Title: Homo sapiens E3 ubiquitin-protein ligase RNF181 (RNF181) (entries 1 to 185 of 370)

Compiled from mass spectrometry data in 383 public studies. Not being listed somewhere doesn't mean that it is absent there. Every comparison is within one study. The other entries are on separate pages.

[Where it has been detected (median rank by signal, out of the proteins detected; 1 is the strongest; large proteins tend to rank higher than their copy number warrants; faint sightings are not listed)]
* iPSC-derived dopaminergic neurons  no. 1100 of 8800 (1 study)
* VL-17A cells  no. 1100 of 6100 (1 study)
* aortic smooth muscle cells  no. 1100 of 5300 (1 study)
* transplanted colon organoids  no. 1300 of 6700 (1 study)
* lymphoma cell lines  no. 1600 of 9100 (1 study)
* BeWo b30 cells  no. 1300 of 4000 (1 study)
* HCT-15 cells  no. 1600 of 5900 (2 studies, 600 to 2600)
* QBI-293 cells  no. 1800 of 7000 (1 study)
* BLM cells  no. 2000 of 7700 (1 study)
* Jurkat cells  no. 2100 of 6500 (14 studies, middle half 1800 to 2900)
* blood outgrowth endothelial cells  no. 2400 of 8300 (1 study)
* aortic endothelial cells  no. 2600 of 8600 (1 study)
* NCI-H1975 cells  no. 2500 of 7900 (1 study)
* lung endothelial cells  no. 2600 of 8500 (1 study)
* UM-UC-3 cells  no. 2000 of 5200 (1 study)
* H1792 cells  no. 1500 of 2900 (1 study)
* kidney endothelial cells  no. 2700 of 8500 (1 study)
* tumor pericytes  no. 2200 of 5600 (1 study)
* Panc-1 cells  no. 2400 of 6600 (5 studies, 1700 to 4000)
* endothelial colony forming cells  no. 2700 of 8300 (1 study)
* liver endothelial cells  no. 2700 of 8400 (1 study)
* THP-1 macrophages  no. 2300 of 5500 (4 studies, 780 to 4900)
* hTERT RPE-1 cells  no. 2600 of 7100 (3 studies, 2400 to 4600)
* MD55A3 cells  no. 2700 of 7700 (1 study)
* intestinal organoid monolayers (Homo sapiens with microbial community)  no. 2500 of 6300 (1 study)
* brain endothelial cells  no. 2900 of 8500 (1 study)
* cardiac endothelial cells  no. 2900 of 8400 (1 study)
* A431 cells  no. 2800 of 7900 (3 studies, 2700 to 4000)
* SW620 cells  no. 2300 of 5300 (2 studies, 2100 to 2500)
* U2OS cells  no. 2800 of 7400 (9 studies, middle half 2600 to 4100)
* A2780 cells  no. 2500 of 6100 (4 studies, 1300 to 4000)
* EGI-1 cells  no. 2500 of 5800 (1 study)
* RPE-1 cells  no. 2200 of 4600 (1 study)
* HL-60 cells  no. 2500 of 5600 (2 studies, 1400 to 3600)
* 1321N1 cells  no. 3500 of 11000 (1 study)
* induced pluripotent stem cells  no. 2900 of 7800 (8 studies, middle half 2500 to 3400)
* mesenchymal stem cells  no. 2900 of 7500 (1 study)
* SK-N-BE(2) cells  no. 3000 of 7600 (1 study)
* HUVEC  no. 3100 of 8500 (3 studies, 2800 to 4000)
* pancreatic stellate cells  no. 2200 of 4200 (1 study)
* BJ-5ta cells  no. 2700 of 6400 (1 study)
* hESC-derived organoids  no. 2900 of 7200 (1 study)
* U-87 MG cells  no. 3000 of 7900 (2 studies, 2700 to 3400)
* WPMY-1 cells  no. 1900 of 3100 (1 study)
* Flp-In 293 cells  no. 3100 of 7700 (1 study)
* SK-MEL-147 cells  no. 3100 of 8000 (1 study)
* lung adenocarcinoma cells  no. 3000 of 7100 (2 studies, 2200 to 3800)
* foreskin fibroblasts  no. 3000 of 7200 (1 study)
* K562 cells  no. 3000 of 7000 (11 studies, middle half 2300 to 3600)
* skin organoid epidermis  no. 3000 of 7100 (1 study)
* OPM-2 cells  no. 3300 of 8100 (1 study)
* HT-29 cells  no. 3300 of 8300 (4 studies, 2200 to 4900)
* embryoid bodies  no. 3100 of 7200 (1 study)
* PC-3 cells  no. 3100 of 7200 (6 studies, 1500 to 3700)
* A549-ACE2 cells (Homo sapiens with Severe acute respiratory syndrome coronavirus 2)  no. 2800 of 5400 (2 studies, 2600 to 2900)
* metastatic pancreatic ductal adenocarcinoma tumor  no. 3100 of 7000 (1 study)
* JSQ-3 cells  no. 2200 of 3300 (1 study)
* neural progenitor cells  no. 3300 of 7500 (2 studies, 2500 to 4000)
* right atrium  no. 2700 of 5200 (2 studies, 2400 to 3100)
* RPTEC/TERT1 cells  no. 2400 of 4000 (1 study)
* LPS141 cells  no. 3100 of 6600 (1 study)
* embryonic stem cells  no. 3600 of 9000 (3 studies, 3200 to 5900)
* fibroblasts  no. 2600 of 4700 (3 studies, 1700 to 4600)
* MIA PaCa-2 cells  no. 2900 of 5600 (8 studies, middle half 2600 to 3300)
* A549-ACE2 cells  no. 2800 of 5400 (2 studies, 2600 to 3100)
* HAP1 cells  no. 3400 of 8100 (4 studies, 2900 to 4900)
* EA.hy926 cells  no. 3400 of 7900 (2 studies, 1900 to 4900)
* MelJuSo cells  no. 3100 of 6700 (1 study)
* H9 embryonic stem cells  no. 2600 of 4600 (1 study)
* HEK293 cells  no. 3300 of 7100 (22 studies, middle half 2600 to 3800)
* dermal fibroblasts  no. 3100 of 6300 (2 studies, 1500 to 4600)
* MCF-7 cells  no. 3300 of 7100 (8 studies, middle half 2800 to 3900)
* pancreatic cancer cell lines  no. 2300 of 3500 (1 study)
* HUVEC-CS cells  no. 3000 of 5900 (1 study)
* HK-2 cells (Homo sapiens with Severe acute respiratory syndrome coronavirus 2)  no. 2600 of 4300 (1 study)
* HaCaT cells  no. 3600 of 8400 (3 studies, 3500 to 3800)
* SQ20B cells  no. 2200 of 3200 (1 study)
* monocyte-derived macrophages  no. 3000 of 5800 (3 studies, 2800 to 3500)
* A549-ACE2 cells (Homo sapiens with Severe acute respiratory syndrome-related coronavirus)  no. 3000 of 5700 (1 study)
* HEK293T cells  no. 3300 of 7000 (18 studies, middle half 2900 to 3800)
* RERF-LC-KJ cells  no. 2300 of 3300 (1 study)
* epidermis of skin equivalent  no. 2400 of 3700 (1 study)
* AMO-1 cells  no. 2900 of 5300 (1 study)
* choroid plexus organoids  no. 3200 of 6300 (1 study)
* MM6 cells  no. 3100 of 5900 (1 study)
* SKM-1 cells  no. 3100 of 6000 (1 study)
* NT2-D1 cells  no. 2800 of 4800 (1 study)
* Panc 10.05 cells  no. 3000 of 5500 (1 study)
* iPSC-derived cardiomyocyte differentiation culture  no. 2700 of 4400 (1 study)
* MRC-5 cells (Homo sapiens with Simian adenovirus Y25 with Severe acute respiratory syndrome coronavirus 2)  no. 3100 of 5900 (1 study)
* SEM cells  no. 3700 of 8100 (1 study)
* MRC-5 cells  no. 3100 of 5900 (1 study)
* bone marrow plasma cells  no. 3100 of 5900 (1 study)
* THP-1 cells  no. 3200 of 6200 (5 studies, 2600 to 4800)
* dental pulp stem cells  no. 2700 of 4400 (1 study)
* JHOC-5 cells  no. 3400 of 6900 (2 studies, 2700 to 4100)
* SK-OV-3 cells  no. 2600 of 3900 (1 study)
* umbilical vein endothelial cells  no. 3200 of 6200 (2 studies, 3000 to 3500)
* Mono-Mac-6 cells  no. 3200 of 6000 (1 study)
* brain microvascular endothelial cells  no. 2900 of 4900 (5 studies, 2000 to 4000)
* 22Rv1 cells  no. 3300 of 6100 (2 studies, 1800 to 4700)
* U-937 cells  no. 3300 of 6100 (4 studies, 1900 to 3600)
* AC16 cells  no. 3400 of 6500 (2 studies, 3300 to 3400)
* melanoma cells  no. 3600 of 7400 (1 study)
* bone marrow mesenchymal stem cells  no. 2600 of 4000 (1 study)
* SW1463 cells  no. 3900 of 8600 (1 study)
* A549 cells  no. 3600 of 7400 (15 studies, middle half 3400 to 3900)
* prostate cancer cells  no. 4100 of 9600 (1 study)
* CD8+ CAR-T cells  no. 3400 of 6400 (1 study)
* HBEC3-KT cells  no. 2900 of 4600 (1 study)
* cancer cell lines  no. 3600 of 6900 (2 studies, 2800 to 4300)
* T47D cells  no. 3500 of 6900 (1 study)
* SK-MEL-28 cells  no. 4400 of 11000 (1 study)
* SD-1 cells  no. 3200 of 5700 (1 study)
* RPMI-8226 cells  no. 3400 of 6200 (2 studies, 3100 to 3600)
* OVSAHO cells  no. 3000 of 5000 (1 study)
* SH-SY5Y cells  no. 4000 of 8400 (7 studies, 1900 to 5900)
* glioblastoma  no. 3900 of 8300 (2 studies, 3800 to 4100)
* leukemic stem/progenitor cells  no. 3800 of 7800 (1 study)
* CaOV3 cells  no. 3100 of 5000 (1 study)
* HMC3 cells  no. 3900 of 8100 (2 studies, 3700 to 4200)
* GAMG cells  no. 3600 of 7000 (2 studies, 3100 to 4200)
* RS4;11 cells  no. 3300 of 5800 (1 study)
* colon  no. 3000 of 4800 (1 study)
* MM.1S cells  no. 3500 of 6400 (6 studies, 2000 to 5200)
* EOL-1 cells  no. 3400 of 5900 (1 study)
* lentoid bodies  no. 4100 of 8700 (1 study)
* jejunal enteroids  no. 3600 of 6700 (1 study)
* MDA-MB-231 cells  no. 3700 of 7000 (9 studies, middle half 3400 to 4100)
* RKO cells  no. 3800 of 7300 (3 studies, 3600 to 5100)
* cerebral organoids  no. 3700 of 6800 (2 studies, 3400 to 4000)
* left ventricle  no. 3200 of 5000 (3 studies, 2700 to 4700)
* OCI-AML3 cells  no. 3200 of 5100 (2 studies, 2800 to 3600)
* AGS cells  no. 3200 of 5300 (3 studies, 3100 to 3600)
* HaCaT cells (Homo sapiens with Human alphaherpesvirus 1)  no. 3400 of 5800 (1 study)
* SUM159PT cells  no. 3500 of 6000 (2 studies, 3100 to 3800)
* cholangiocytes  no. 3900 of 7500 (1 study)
* pericytes (Homo sapiens with Human immunodeficiency virus 1 with Severe acute respiratory syndrome coronavirus 2)  no. 3600 of 6500 (1 study)
* Huh7 cells  no. 4500 of 9800 (3 studies, 2300 to 4500)
* peripheral blood mononuclear cells  no. 3500 of 5900 (2 studies, 2600 to 4400)
* skin fibroblasts  no. 3100 of 4500 (3 studies, 2500 to 3400)
* mobilized peripheral blood CD34+ cells  no. 4200 of 8300 (1 study)
* OCI-AML2 cells  no. 3600 of 6100 (1 study)
* colon organoids  no. 4000 of 7500 (1 study)
* U1 cells (Homo sapiens with Human immunodeficiency virus 1)  no. 3700 of 6400 (1 study)
* PL-21 cells  no. 3500 of 5700 (1 study)
* UT-7 cells  no. 3500 of 5900 (1 study)
* MEG-01 cells  no. 3900 of 7300 (2 studies, 3400 to 4500)
* telencephalic organoids  no. 3500 of 5900 (1 study)
* BT40 cells  no. 3100 of 4600 (1 study)
* A549 cells (Homo sapiens with Influenza A virus)  no. 4000 of 7300 (2 studies, 3800 to 4100)
* jejunal mucosa  no. 3700 of 6400 (1 study)
* HepG2 cells  no. 4200 of 8200 (7 studies, 2000 to 6100)
* BT-474 cells  no. 4100 of 8000 (2 studies, 4000 to 4200)
* HEL cells  no. 3400 of 5500 (1 study)
* HEK293 Flp-In cells  no. 4300 of 8400 (1 study)
* MCF10A cells  no. 4300 of 8400 (2 studies, 3500 to 5000)
* iPSC-derived macrophages  no. 3700 of 6400 (2 studies, 1700 to 5800)
* PLB-985 cells  no. 3600 of 5900 (1 study)
* OV81.2 cells  no. 4000 of 7200 (1 study)
* A549 cells (Homo sapiens with Simian adenovirus Y25 with Severe acute respiratory syndrome coronavirus 2)  no. 3800 of 6400 (1 study)
* NCI-H2030 cells  no. 3700 of 6200 (1 study)
* stem cell-derived cerebral organoids  no. 3500 of 5600 (1 study)
* HCCLM3 cells  no. 3600 of 5800 (1 study)
* KURAMOCHI cells  no. 3400 of 5100 (1 study)
* SK-MEL-239 cells  no. 3300 of 4700 (1 study)
* liver  no. 3900 of 6600 (2 studies, 3600 to 4100)
* SK-N-SH cells (Homo sapiens with Severe acute respiratory syndrome coronavirus 2)  no. 3200 of 4600 (1 study)
* RC-K8 cells  no. 4200 of 7800 (1 study)
* iPSC-derived astrocytes (Homo sapiens with JC polyomavirus)  no. 4200 of 7600 (1 study)
* HMy2.C1R cells  no. 4200 of 7700 (1 study)
* LP-1 cells  no. 4300 of 8100 (1 study)
* exocrine pancreas  no. 4000 of 6700 (1 study)
* MV4-11 cells  no. 4100 of 7400 (3 studies, 2200 to 5500)
* MFM223 and MDA-MB-231 cells  no. 4000 of 6900 (1 study)
* SK-MEL-2 cells  no. 3900 of 6600 (1 study)
* granulosa cells  no. 3700 of 5700 (1 study)
* LNCaP cells  no. 4600 of 8800 (1 study)
* NB4 cells  no. 3700 of 6000 (1 study)
* OCI-AML5 cells  no. 3700 of 5900 (1 study)
* NIH:OVCAR-3 cells  no. 3400 of 4900 (1 study)
* neutrophils  no. 3400 of 5000 (1 study)
* SW1990 cells  no. 4100 of 7000 (1 study)
* A549-hACE2 cells  no. 4000 of 6700 (1 study)
* low-grade serous ovarian carcinoma cell lines  no. 3600 of 5500 (1 study)